Title: Arabidopsis thaliana RH3 DEAD-box ATP-dependent RNA helicase 3, chloroplastic

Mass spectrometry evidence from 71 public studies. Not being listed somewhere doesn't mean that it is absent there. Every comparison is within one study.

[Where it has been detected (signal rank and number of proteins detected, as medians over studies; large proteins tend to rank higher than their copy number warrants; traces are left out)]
  seedling  #290 of 3800 (19 studies, middle half 220 to 560)
  shoot  #320 of 4400 (5 studies, 250 to 2500)
  seedling (Arabidopsis thaliana with Actinacidiphila bryophytorum)  #250 of 2400 (1 study)
  rosette  #270 of 2500 (5 studies, 150 to 1200)
  seedling (Arabidopsis thaliana with Actinacidiphila cocklensis)  #260 of 2400 (1 study)
  whole plant  #530 of 4600 (5 studies, 220 to 1100)
  embryo  #430 of 1900 (1 study)
  leaf  #550 of 2600 (14 studies, middle half 380 to 700)
  cultured cells  #1200 of 3100 (2 studies, 1100 to 1300)
  cell suspension culture  #1600 of 4800 (1 study)
  mature pollen  #1600 of 3700 (1 study)
  leaf epidermis (Arabidopsis thaliana with Fusarium graminearum)  #1700 of 3600 (1 study)
  leaf epidermis  #1900 of 3700 (1 study)
  root  #2900 of 4800 (3 studies, 1500 to 5600)
  seed  #4800 of 7800 (1 study)

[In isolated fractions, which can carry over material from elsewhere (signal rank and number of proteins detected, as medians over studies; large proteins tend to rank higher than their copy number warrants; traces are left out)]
  leaf, cell wall  #18 of 2300 (1 study)
  inflorescence, nuclei-enriched extract  #150 of 3200 (1 study)
  leaf nuclei, nuclear extract  #140 of 1600 (1 study)
  leaf, chloroplasts  #180 of 1400 (1 study)
  leaf, thylakoid BN-PAGE band 2  #100 of 440 (1 study)
  leaf, membranes  #270 of 2000 (2 studies, 210 to 320)
  leaf, thylakoid membranes  #240 of 1500 (2 studies, 210 to 260)
  chloroplasts  #430 of 3700 (1 study)
  cultured cells, clathrin-coated vesicles  #530 of 3400 (1 study)
  root, plasma membrane  #840 of 4800 (1 study)
  cell suspension culture, soluble fraction  #1000 of 6000 (1 study)
  shoot, thylakoids  #680 of 2600 (1 study)

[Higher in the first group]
  Arabidopsis thaliana suspension cell cultures | phosphate vs phosphate-starved | 1.6-fold (n=4)
  rosette leaves of Arabidopsis thaliana Col-0 plants | combined high light and chilling stress (72 h) vs control conditions, in Col-0 | 2.5-fold (n=3)
  apoplastic cell wall-associated proteins extracted with CaCl2 from rosettes of Arabidopsis thaliana accession Col-0 | cold acclimation vs non-acclimated | 1.8-fold (n=4)
  apoplastic cell wall-associated proteins extracted with CaCl2 from rosettes of Arabidopsis thaliana accession N14 | cold acclimation vs non-acclimated | 2.4-fold (n=4)
  seeds of Arabidopsis thaliana Col-0 | 48 h vs 26 h after imbibition | 17-fold (n=3)
  seeds of Arabidopsis thaliana accession Col-0 | imbibed (48 h) vs after-ripened seeds, monosomal fraction | 7.7-fold (n=3)
  seeds of Arabidopsis thaliana accession Col-0 | imbibed (48 h) vs freshly harvested seeds, polysomal fraction | 26-fold (n=3)
  seedlings of Arabidopsis thaliana Col-0 | clpc1 mutant vs wild type | 3.1-fold (n=3)
  seedlings of Arabidopsis thaliana Col-0 | gun1-101 clpc1 double mutant (20 days) vs wild type (11 days) | 4.1-fold (n=3)
  whole seedlings of Arabidopsis thaliana Col-0 grown 3 days in the dark | 8 h white light vs 0 h (etiolated) | 1.8-fold (n=3)
  whole seedlings of Arabidopsis thaliana Col-0 grown 3 days in the dark | 12 h white light vs 0 h (etiolated) | 1.8-fold (n=3)
  whole seedlings of Arabidopsis thaliana Col-0 grown 3 days in the dark | 24 h white light vs 0 h (etiolated) | 3-fold (n=3)
  whole seedlings of Arabidopsis thaliana Col-0 grown 3 days in the dark | 48 h white light vs 0 h (etiolated) | 4.1-fold (n=3); this study has 2 more such comparisons
  shoots of Arabidopsis thaliana seedlings | 48 h phosphate resupply vs continued phosphate starvation | 6.5-fold (n=4)
  shoots of 14-day-old Arabidopsis thaliana seedlings grown on MS Gelzan plates | proUBQ10::sfGFP-MfnG (OMY-producing) vs wild type | 1.9-fold (n=3)
  Arabidopsis thaliana cell suspension cultures | light-grown vs dark-grown | 1.8-fold (n=4)

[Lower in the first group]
  rosette leaves of hydroponically grown Arabidopsis thaliana Col-0 plants | iron deficiency vs control | 1.5-fold (n=4)
  leaves of Arabidopsis thaliana plants | hypk-3 mutant vs wild type | 1.6-fold (n=3)
  seeds of Arabidopsis thaliana Col-0 | 72 h vs 48 h after imbibition | 3.3-fold (n=3)
  seeds of Arabidopsis thaliana accession Cvi-0 vs seeds of Arabidopsis thaliana accession Col-0 | Cvi-0 vs Col-0, imbibed seeds, monosomal fraction | 9.5-fold (n=3)
  seeds of Arabidopsis thaliana accession Cvi-0 vs seeds of Arabidopsis thaliana accession Col-0 | Cvi-0 vs Col-0, imbibed seeds, polysomal fraction | 9.3-fold (n=3)
  seedlings of Arabidopsis thaliana Col-0 | 150 mM NaCl for 2 days vs untreated, in Col-0 | 1.6-fold (n=3)
  15-day-old Arabidopsis thaliana Col-0 seedlings grown on MS agar with 1% sucrose | cycloheximide (24 h) vs no cycloheximide (24 h), wild type | 2-fold (n=5)
  Arabidopsis thaliana Col-0 plants | carbon starvation vs control with carbon | 8.6-fold (n=4)
  Arabidopsis thaliana Col-0 plants | nitrogen starvation vs control with nitrogen | 14-fold (n=4)
  Arabidopsis thaliana plants | carbon starvation vs control with carbon, in atg5 knockout | 18-fold (n=4)
  Arabidopsis thaliana plants | nitrogen starvation vs control with nitrogen, in atg5 knockout | 31-fold (n=4); this study has 4 more such comparisons